**Toxoplasma gondii TGGT1_245570 (origin recognition complex subunit 2 protein)**

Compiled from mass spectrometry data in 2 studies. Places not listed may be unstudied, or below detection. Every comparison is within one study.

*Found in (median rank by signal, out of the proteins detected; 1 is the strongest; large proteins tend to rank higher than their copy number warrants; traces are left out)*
  tachyzoites; rank 3700 of 5300 (1 study)

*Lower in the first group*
  iron depletion (deferoxamine) vs control [Toxoplasma gondii GT1 tachyzoites purified from infected human foreskin fibroblast cultures]: 2.5x (n=3)
  1% oxygen vs 21% oxygen, in parasites with wild-type TgPRO [Toxoplasma gondii tachyzoites (RH dKU80 background) complemented with TgPRO, grown in human fibroblasts and isolated]: 2x (n=3)
  1% oxygen vs 21% oxygen, in parasites with RNA-binding-deficient TgPRO mutant [Toxoplasma gondii tachyzoites (RH dKU80 background) complemented with TgPRO, grown in human fibroblasts and isolated]: 2x (n=3)